== deoxyCer 24:1 ==

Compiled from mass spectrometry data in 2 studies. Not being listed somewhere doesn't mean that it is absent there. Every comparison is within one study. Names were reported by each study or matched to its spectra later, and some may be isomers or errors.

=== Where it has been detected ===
  epididymal adipose tissue (Mus musculus)  1 study
  cerebral cortex (Mus musculus)  1 study
  liver (Mus musculus)  1 study
  skeletal muscle (Mus musculus)  1 study